PS 17:0_22:6

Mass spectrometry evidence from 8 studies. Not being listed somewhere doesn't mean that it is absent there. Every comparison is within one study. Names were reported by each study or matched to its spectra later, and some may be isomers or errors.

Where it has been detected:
• liver (Mus musculus): 3 studies
• skeletal muscle (Danio rerio): 1 study
• breast milk (Homo sapiens): 1 study
• MIA PaCa-2 cells (Homo sapiens): 1 study
• brain (Mus musculus): 1 study
• brown adipose tissue (Mus musculus): 1 study
• kidney (Mus musculus): 1 study
• skeletal muscle (Mus musculus): 1 study
• adipose tissue (Mus musculus): 1 study
• bone marrow-derived macrophages (Mus musculus): 1 study

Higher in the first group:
• LPS plus IFNγ vs untreated [bone marrow-derived macrophages from mice]: 2.5x (n=4)

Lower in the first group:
• Fads2 knockout vs wild type [liver of 8-10 week old male C57BL/6J mice]: 1.9x (n=3)